TG 18:1_20:3_22:5

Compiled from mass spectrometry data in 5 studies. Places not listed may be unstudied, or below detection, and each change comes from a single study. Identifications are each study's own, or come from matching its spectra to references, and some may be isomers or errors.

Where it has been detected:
• whole body (Haemonchus contortus) — 1 study
• white adipose tissue (Homo sapiens) — 1 study
• liver (Mus musculus) — 1 study
• CD8+ T cells (Mus musculus) — 1 study
• mPDAC1 cells (Mus musculus) — 1 study
• pancreatic cancer cells (Mus musculus) — 1 study

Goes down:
• lipid-depleted vs lipid-replete serum, in RPMI [KrasG12D; Trp53-null mouse pancreatic ductal adenocarcinoma cells (mPDAC1) cultured in RPMI-1640]: 9.3x (n=3)
• lipid-depleted vs lipid-replete serum, in TIFM [KrasG12D; Trp53-null mouse pancreatic ductal adenocarcinoma cells (mPDAC1) cultured in TIFM]: 62x (n=3)
• lipid-depleted vs lipid-replete serum, in TIFM + arginine [KrasG12D; Trp53-null mouse pancreatic ductal adenocarcinoma cells (mPDAC1) cultured in TIFM supplemented with 1.149 mM arginine]: 11x (n=3)